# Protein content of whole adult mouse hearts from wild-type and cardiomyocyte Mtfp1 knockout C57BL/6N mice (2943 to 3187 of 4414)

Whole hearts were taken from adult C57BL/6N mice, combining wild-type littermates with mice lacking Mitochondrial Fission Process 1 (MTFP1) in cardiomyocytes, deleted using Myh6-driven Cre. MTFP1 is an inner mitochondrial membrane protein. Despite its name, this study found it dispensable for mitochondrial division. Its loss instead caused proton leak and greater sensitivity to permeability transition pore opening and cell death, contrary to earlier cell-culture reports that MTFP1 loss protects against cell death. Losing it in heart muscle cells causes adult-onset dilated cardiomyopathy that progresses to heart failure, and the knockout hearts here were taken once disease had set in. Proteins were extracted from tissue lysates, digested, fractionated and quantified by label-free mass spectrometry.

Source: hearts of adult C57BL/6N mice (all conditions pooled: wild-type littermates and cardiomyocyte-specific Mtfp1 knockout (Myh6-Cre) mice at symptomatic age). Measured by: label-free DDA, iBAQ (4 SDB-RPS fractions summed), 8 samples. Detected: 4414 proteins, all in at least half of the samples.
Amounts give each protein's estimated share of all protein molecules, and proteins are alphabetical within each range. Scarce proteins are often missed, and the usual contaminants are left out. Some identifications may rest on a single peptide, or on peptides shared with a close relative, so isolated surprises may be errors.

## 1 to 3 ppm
{"Gene": "A2ml1", "Name": "Alpha-2-macroglobulin-like protein 1"}
{"Gene": "Aars2", "Name": "Alanine--tRNA ligase, mitochondrial"}
{"Gene": "Aarsd1", "Name": "Alanyl-tRNA editing protein Aarsd1"}
{"Gene": "Acot11", "Name": "Acyl-coenzyme A thioesterase 11"}
{"Gene": "Acsm5", "Name": "Acyl-coenzyme A synthetase ACSM5, mitochondrial"}
{"Gene": "Afdn", "Name": "Afadin"}
{"Gene": "Agpat1", "Name": "1-acyl-sn-glycerol-3-phosphate acyltransferase alpha"}
{"Gene": "Agpat5", "Name": "1-acyl-sn-glycerol-3-phosphate acyltransferase epsilon"}
{"Gene": "Aip", "Name": "AH receptor-interacting protein"}
{"Gene": "Akt1s1", "Name": "Proline-rich AKT1 substrate 1"}
{"Gene": "Alg14", "Name": "UDP-N-acetylglucosamine transferase subunit ALG14"}
{"Gene": "Ankhd1", "Name": "Ankyrin repeat and KH domain containing 1"}
{"Gene": "Anpep", "Name": "Aminopeptidase N"}
{"Gene": "Ap3s2", "Name": "AP-3 complex subunit sigma-2"}
{"Gene": "Apbb1", "Name": "Amyloid beta precursor protein binding family B member 1"}
{"Gene": "Arfgef2", "Name": "Brefeldin A-inhibited guanine nucleotide-exchange protein 2"}
{"Gene": "Arhgef7", "Name": "Rho guanine nucleotide exchange factor 7"}
{"Gene": "Arih2", "Name": "E3 ubiquitin-protein ligase ARIH2"}
{"Gene": "Armc6", "Name": "Armadillo repeat-containing protein 6"}
{"Gene": "Aspn", "Name": "Asporin"}
{"Gene": "Aspscr1", "Name": "Tether containing UBX domain for GLUT4"}
{"Gene": "Atg7", "Name": "Ubiquitin-like modifier-activating enzyme ATG7"}
{"Gene": "Atp6v0a1", "Name": "V-type proton ATPase 116 kDa subunit a 1"}
{"Gene": "Atp6v1f", "Name": "V-type proton ATPase subunit F"}
{"Gene": "Atxn2l", "Name": "Ataxin-2-like protein"}
{"Gene": "Bag2", "Name": "BAG family molecular chaperone regulator 2"}
{"Gene": "Bicd2", "Name": "Protein bicaudal D homolog 2"}
{"Gene": "C1qc", "Name": "Complement C1q subcomponent subunit C"}
{"Gene": "Cacna1c", "Name": "Voltage-dependent L-type calcium channel subunit alpha-1C"}
{"Gene": "Cacnb2", "Name": "Voltage-dependent L-type calcium channel subunit beta-2"}
{"Gene": "Card19", "Name": "Caspase recruitment domain-containing protein 19"}
{"Gene": "Cbx1", "Name": "Chromobox protein homolog 1"}
{"Gene": "Ccar2", "Name": "Cell cycle and apoptosis regulator protein 2"}
{"Gene": "Ccdc22", "Name": "Coiled-coil domain-containing protein 22"}
{"Gene": "Ccdc43", "Name": "Coiled-coil domain-containing protein 43"}
{"Gene": "Ccny", "Name": "Cyclin-Y"}
{"Gene": "Cdh5", "Name": "Cadherin-5"}
{"Gene": "Cdk6", "Name": "Cyclin-dependent kinase 6"}
{"Gene": "Cend1", "Name": "Cell cycle exit and neuronal differentiation protein 1"}
{"Gene": "Cfdp1", "Name": "Craniofacial development protein 1"}
{"Gene": "Chid1", "Name": "Chitinase domain-containing protein 1"}
{"Gene": "Chmp6", "Name": "Charged multivesicular body protein 6"}
{"Gene": "Ciao3", "Name": "Cytosolic iron-sulfur assembly component 3"}
{"Gene": "Clasp2", "Name": "CLIP-associating protein 2"}
{"Gene": "Clcc1", "Name": "Chloride channel CLIC-like protein 1"}
{"Gene": "Clec3b", "Name": "Tetranectin"}
{"Gene": "Commd1", "Name": "COMM domain-containing protein 1"}
{"Gene": "Commd6", "Name": "COMM domain-containing protein 6"}
{"Gene": "Commd8", "Name": "COMM domain-containing protein 8"}
{"Gene": "Copz2", "Name": "Coatomer subunit zeta-2"}
{"Gene": "Crbn", "Name": "Protein cereblon"}
{"Gene": "Crocc", "Name": "Rootletin"}
{"Gene": "Csk", "Name": "Tyrosine-protein kinase CSK"}
{"Gene": "Csnk2a2", "Name": "Casein kinase II subunit alpha'"}
{"Gene": "Ctsc", "Name": "Dipeptidyl peptidase 1"}
{"Gene": "Ctsh", "Name": "Pro-cathepsin H"}
{"Gene": "Cxadr", "Name": "Coxsackievirus and adenovirus receptor homolog"}
{"Gene": "Cyp2d22", "Name": "Cytochrome P450"}
{"Gene": "Dad1", "Name": "Dolichyl-diphosphooligosaccharide--protein glycosyltransferase subunit DAD1"}
{"Gene": "Dnajb12", "Name": "DnaJ homolog subfamily B member 12"}
{"Gene": "Dnlz", "Name": "DNL-type zinc finger protein"}
{"Gene": "Edc4", "Name": "Enhancer of mRNA-decapping protein 4"}
{"Gene": "Efr3a", "Name": "Protein EFR3 homolog A"}
{"Gene": "Eif1b", "Name": "Eukaryotic translation initiation factor 1b"}
{"Gene": "Eif2b4", "Name": "Translation initiation factor eIF2B subunit delta"}
{"Gene": "Eif2b5", "Name": "Translation initiation factor eIF2B subunit epsilon"}
{"Gene": "Entpd2", "Name": "Ectonucleoside triphosphate diphosphohydrolase 2"}
{"Gene": "Eps15", "Name": "Epidermal growth factor receptor substrate 15"}
{"Gene": "Erbb2/Erbb4", "Name": "Receptor tyrosine-protein kinase erbB-2"}
{"Gene": "Ergic1", "Name": "Endoplasmic reticulum-Golgi intermediate compartment protein 1"}
{"Gene": "Ero1a", "Name": "ERO1-like protein alpha"}
{"Gene": "Exog", "Name": "Nuclease EXOG, mitochondrial"}
{"Gene": "Exosc4", "Name": "Exosome complex component RRP41"}
{"Gene": "F8a1", "Name": "40-kDa huntingtin-associated protein"}
{"Gene": "Fam98a", "Name": "Protein FAM98A"}
{"Gene": "Fbxo7", "Name": "F-box only protein 7"}
{"Gene": "Fermt3", "Name": "Fermitin family homolog 3"}
{"Gene": "Filip1", "Name": "Filamin-A-interacting protein 1"}
{"Gene": "Fn1", "Name": "Fibronectin"}
{"Gene": "Fuca2", "Name": "Plasma alpha-L-fucosidase"}
{"Gene": "Fv1", "Name": "Friend virus susceptibility protein 1"}
{"Gene": "Gba1", "Name": "Lysosomal acid glucosylceramidase"}
{"Gene": "Gclc", "Name": "Glutamate--cysteine ligase catalytic subunit"}
{"Gene": "Gcn1", "Name": "Stalled ribosome sensor GCN1"}
{"Gene": "Gfus", "Name": "GDP-L-fucose synthase"}
{"Gene": "Gmppa", "Name": "Mannose-1-phosphate guanylyltransferase regulatory subunit alpha"}
{"Gene": "Gna12", "Name": "Guanine nucleotide-binding protein subunit alpha-12"}
{"Gene": "Golga2", "Name": "Golgin subfamily A member 2"}
{"Gene": "Golga4", "Name": "Golgin subfamily A member 4"}
{"Gene": "Golga7", "Name": "Golgin subfamily A member 7"}
{"Gene": "Gopc", "Name": "Golgi-associated PDZ and coiled-coil motif-containing protein"}
{"Gene": "Gorasp1", "Name": "Golgi reassembly-stacking protein 1"}
{"Gene": "Gpat3", "Name": "Glycerol-3-phosphate acyltransferase 3"}
{"Gene": "Gstt2", "Name": "Glutathione S-transferase theta-2"}
{"Gene": "Gucy1b1", "Name": "Guanylate cyclase soluble subunit beta-1"}
{"Gene": "H1-1", "Name": "Histone H1.1"}
{"Gene": "H2-K1/H2-D1", "Name": "H-2 class I histocompatibility antigen, K-B alpha chain"}
{"Gene": "H2az2/H2az1", "Name": "Histone H2A.V"}
{"Gene": "Hcfc1", "Name": "Host cell factor 1"}
{"Gene": "Hdac6", "Name": "Protein deacetylase HDAC6"}
{"Gene": "Hdgfl2", "Name": "Hepatoma-derived growth factor-related protein 2"}
{"Gene": "Hexb", "Name": "Beta-hexosaminidase subunit beta"}
{"Gene": "Hgs", "Name": "Hepatocyte growth factor-regulated tyrosine kinase substrate"}
{"Gene": "Hnrnph2", "Name": "Heterogeneous nuclear ribonucleoprotein H2"}
{"Gene": "Hnrnpul2", "Name": "Heterogeneous nuclear ribonucleoprotein U-like protein 2"}
{"Gene": "Hspa12a", "Name": "Heat shock 70 kDa protein 12A"}
{"Gene": "Hycc1", "Name": "Hyccin"}
{"Gene": "Ifi205a", "Name": "Interferon-activable protein 205-A"}
{"Gene": "Igkv13-84", "Name": "Immunoglobulin kappa chain variable 13-84"}
{"Gene": "Igkv8-19", "Name": "Immunoglobulin kappa variable 8-19"}
{"Gene": "Impact", "Name": "Protein IMPACT"}
{"Gene": "Isyna1", "Name": "Inositol-3-phosphate synthase 1"}
{"Gene": "Itga5", "Name": "Integrin alpha-5"}
{"Gene": "Kcnq1", "Name": "Potassium voltage-gated channel subfamily KQT member 1"}
{"Gene": "Khk", "Name": "Ketohexokinase"}
{"Gene": "Klhl40", "Name": "Kelch-like protein 40"}
{"Gene": "Kpna6", "Name": "Importin subunit alpha-7"}
{"Gene": "Lama4", "Name": "Laminin subunit alpha-4"}
{"Gene": "Lama5", "Name": "Laminin subunit alpha-5"}
{"Gene": "Lgals9", "Name": "Galectin-9"}
{"Gene": "Lrrc39", "Name": "Leucine-rich repeat-containing protein 39"}
{"Gene": "Lyz2", "Name": "Lysozyme C-2"}
{"Gene": "Magoh/Magohb", "Name": "Protein mago nashi homolog"}
{"Gene": "Magt1", "Name": "Dolichyl-diphosphooligosaccharide--protein glycosyltransferase subunit MAGT1"}
{"Gene": "Map1s", "Name": "Microtubule-associated protein 1S"}
{"Gene": "Map2k6", "Name": "Dual specificity mitogen-activated protein kinase kinase 6"}
{"Gene": "Mapk12", "Name": "Mitogen-activated protein kinase 12"}
{"Gene": "Mapk8ip3", "Name": "C-Jun-amino-terminal kinase-interacting protein 3"}
{"Gene": "Mapk9", "Name": "Mitogen-activated protein kinase 9"}
{"Gene": "Mboat7", "Name": "Membrane-bound acylglycerophosphatidylinositol O-acyltransferase MBOAT7"}
{"Gene": "Mcu", "Name": "Calcium uniporter protein, mitochondrial"}
{"Gene": "Meak7", "Name": "MTOR-associated protein MEAK7"}
{"Gene": "Mia3", "Name": "Transport and Golgi organization protein 1 homolog"}
{"Gene": "Minpp1", "Name": "Multiple inositol polyphosphate phosphatase 1"}
{"Gene": "Mmrn2", "Name": "Multimerin-2"}
{"Gene": "Mtg1", "Name": "Mitochondrial ribosome-associated GTPase 1"}
{"Gene": "Mthfs", "Name": "5-formyltetrahydrofolate cyclo-ligase"}
{"Gene": "Mto1", "Name": "5-taurinomethyluridine-[tRNA] synthase subunit MTO1, mitochondrial"}
{"Gene": "Mtus1", "Name": "Microtubule-associated tumor suppressor 1 homolog"}
{"Gene": "Mybbp1a", "Name": "Myb-binding protein 1A"}
{"Gene": "Mydgf", "Name": "Myeloid-derived growth factor"}
{"Gene": "Myo1c", "Name": "Unconventional myosin-Ic"}
{"Gene": "Naalad2", "Name": "N-acetylated-alpha-linked acidic dipeptidase 2"}
{"Gene": "Ncstn", "Name": "Nicastrin"}
{"Gene": "Nek9", "Name": "Serine/threonine-protein kinase Nek9"}
{"Gene": "Neurl2", "Name": "Neuralized-like protein 2"}
{"Gene": "Nfia", "Name": "Nuclear factor 1 A-type"}
{"Gene": "Niban1", "Name": "Protein Niban 1"}
{"Gene": "Niban2", "Name": "Protein Niban 2"}
{"Gene": "Nisch", "Name": "Nischarin"}
{"Gene": "Npc2", "Name": "NPC intracellular cholesterol transporter 2"}
{"Gene": "Npr2", "Name": "Atrial natriuretic peptide receptor 2"}
{"Gene": "Nrp1", "Name": "Neuropilin-1"}
{"Gene": "Nt5m", "Name": "5'(3')-deoxyribonucleotidase, mitochondrial"}
{"Gene": "Ntpcr", "Name": "Cancer-related nucleoside-triphosphatase homolog"}
{"Gene": "Nub1", "Name": "NEDD8 ultimate buster 1"}
{"Gene": "Nubp2", "Name": "Cytosolic Fe-S cluster assembly factor NUBP2"}
{"Gene": "Nudt18", "Name": "8-oxo-dGDP phosphatase NUDT18"}
{"Gene": "Odr4", "Name": "Protein odr-4 homolog"}
{"Gene": "Parp1", "Name": "Poly [ADP-ribose] polymerase 1"}
{"Gene": "Pdlim7", "Name": "PDZ and LIM domain protein 7"}
{"Gene": "Pdp2", "Name": "[Pyruvate dehydrogenase [acetyl-transferring]]-phosphatase 2, mitochondrial"}
{"Gene": "Pex14", "Name": "Peroxisomal membrane protein PEX14"}
{"Gene": "Pex3", "Name": "Peroxisomal biogenesis factor 3"}
{"Gene": "Pfkfb1", "Name": "6-phosphofructo-2-kinase/fructose-2,6-bisphosphatase 1"}
{"Gene": "Pgm3", "Name": "Phosphoacetylglucosamine mutase"}
{"Gene": "Pir", "Name": "Pirin"}
{"Gene": "Plod1", "Name": "Procollagen-lysine,2-oxoglutarate 5-dioxygenase 1"}
{"Gene": "Ppat", "Name": "Amidophosphoribosyltransferase"}
{"Gene": "Psmb8", "Name": "Proteasome subunit beta type-8"}
{"Gene": "Psme4", "Name": "Proteasome activator complex subunit 4"}
{"Gene": "Ptbp2", "Name": "Polypyrimidine tract-binding protein 2"}
{"Gene": "Ptgis", "Name": "Prostacyclin synthase"}
{"Gene": "Ptp4a2/Ptp4a1", "Name": "Protein tyrosine phosphatase type IVA 2"}
{"Gene": "Q0VG49", "Name": "Uncharacterized protein C15orf61 homolog"}
{"Gene": "Q9D7E4", "Name": "UPF0449 protein C19orf25 homolog"}
{"Gene": "Rab23", "Name": "Ras-related protein Rab-23"}
{"Gene": "Rab28", "Name": "Ras-related protein Rab-28"}
{"Gene": "Rasip1", "Name": "Ras-interacting protein 1"}
{"Gene": "Rbks", "Name": "Ribokinase"}
{"Gene": "Rbm8a", "Name": "RNA-binding protein 8A"}
{"Gene": "Rbms2", "Name": "RNA-binding motif, single-stranded-interacting protein 2"}
{"Gene": "Rbpms2", "Name": "RNA-binding protein with multiple splicing 2"}
{"Gene": "Reep1", "Name": "Receptor expression-enhancing protein 1"}
{"Gene": "Rint1", "Name": "RAD50-interacting protein 1"}
{"Gene": "Rmdn2", "Name": "Regulator of microtubule dynamics protein 2"}
{"Gene": "Rnf123", "Name": "E3 ubiquitin-protein ligase RNF123"}
{"Gene": "Rnf213", "Name": "E3 ubiquitin-protein ligase RNF213"}
{"Gene": "Rps6kb1", "Name": "Ribosomal protein S6 kinase beta-1"}
{"Gene": "Rsrc2", "Name": "Arginine/serine-rich coiled-coil protein 2"}
{"Gene": "Rwdd4", "Name": "RWD domain-containing protein 4"}
{"Gene": "Scly", "Name": "Selenocysteine lyase"}
{"Gene": "Scpep1", "Name": "Retinoid-inducible serine carboxypeptidase"}
{"Gene": "Sec11a", "Name": "Signal peptidase complex catalytic subunit SEC11A"}
{"Gene": "Sec62", "Name": "Translocation protein SEC62"}
{"Gene": "Selenoo", "Name": "Protein adenylyltransferase SelO, mitochondrial"}
{"Gene": "Sgpl1", "Name": "Sphingosine-1-phosphate lyase 1"}
{"Gene": "Slc25a32", "Name": "Solute carrier family 25 member 32"}
{"Gene": "Slc25a40", "Name": "Mitochondrial glutathione transporter SLC25A40"}
{"Gene": "Slc29a1", "Name": "Equilibrative nucleoside transporter 1"}
{"Gene": "Smap2", "Name": "Stromal membrane-associated protein 2"}
{"Gene": "Srrt", "Name": "Serrate RNA effector molecule homolog"}
{"Gene": "Srsf7", "Name": "Serine/arginine-rich splicing factor 7"}
{"Gene": "Stard10", "Name": "START domain-containing protein 10"}
{"Gene": "Stard7", "Name": "StAR-related lipid transfer protein 7, mitochondrial"}
{"Gene": "Steap3", "Name": "Metalloreductase STEAP3"}
{"Gene": "Strn", "Name": "Striatin"}
{"Gene": "Stx8", "Name": "Syntaxin-8"}
{"Gene": "Stxbp1", "Name": "Syntaxin-binding protein 1"}
{"Gene": "Swap70", "Name": "Switch-associated protein 70"}
{"Gene": "Syk", "Name": "Tyrosine-protein kinase SYK"}
{"Gene": "Sync", "Name": "Syncoilin"}
{"Gene": "Synpo2l", "Name": "Synaptopodin 2-like protein"}
{"Gene": "Tap1", "Name": "Antigen peptide transporter 1"}
{"Gene": "Tapt1", "Name": "Transmembrane anterior posterior transformation protein 1"}
{"Gene": "Tbl2", "Name": "Transducin beta-like protein 2"}
{"Gene": "Tle5", "Name": "TLE family member 5"}
{"Gene": "Tmco1", "Name": "Calcium load-activated calcium channel"}
{"Gene": "Tmed1", "Name": "Transmembrane emp24 domain-containing protein 1"}
{"Gene": "Tmem214", "Name": "Transmembrane protein 214"}
{"Gene": "Tmem33", "Name": "Transmembrane protein 33"}
{"Gene": "Tor1aip1", "Name": "Torsin-1A-interacting protein 1"}
{"Gene": "Tpmt", "Name": "Thiopurine S-methyltransferase"}
{"Gene": "Tpr", "Name": "Nucleoprotein TPR"}
{"Gene": "Trak1", "Name": "Trafficking kinesin-binding protein 1"}
{"Gene": "Trappc1", "Name": "Trafficking protein particle complex subunit 1"}
{"Gene": "Trim25", "Name": "E3 ubiquitin/ISG15 ligase TRIM25"}
{"Gene": "Trp53i11", "Name": "Tumor protein p53-inducible protein 11"}
{"Gene": "Tspan31", "Name": "Tetraspanin-31"}
{"Gene": "Ttc7b", "Name": "Tetratricopeptide repeat protein 7B"}
{"Gene": "Txnip", "Name": "Thioredoxin-interacting protein"}
{"Gene": "Txnrd3", "Name": "Thioredoxin reductase 3"}
{"Gene": "Uap1", "Name": "UDP-N-acetylhexosamine pyrophosphorylase"}
{"Gene": "Ube2d1", "Name": "Ubiquitin-conjugating enzyme E2 D1"}
{"Gene": "Ube2i", "Name": "SUMO-conjugating enzyme UBC9"}
{"Gene": "Ublcp1", "Name": "Ubiquitin-like domain-containing CTD phosphatase 1"}
{"Gene": "Ufl1", "Name": "E3 UFM1-protein ligase 1"}
{"Gene": "Usp38", "Name": "Ubiquitin carboxyl-terminal hydrolase 38"}
{"Gene": "Usp7", "Name": "Ubiquitin carboxyl-terminal hydrolase 7"}
{"Gene": "Vps13d", "Name": "Vacuolar protein sorting 13D"}
{"Gene": "Wdr26", "Name": "WD repeat-containing protein 26"}
{"Gene": "Wdr45b", "Name": "WD repeat domain phosphoinositide-interacting protein 3"}
{"Gene": "Wnk1", "Name": "Serine/threonine-protein kinase WNK1"}
{"Gene": "Xpo7", "Name": "Exportin-7"}
{"Gene": "Yap1", "Name": "Transcriptional coactivator YAP1"}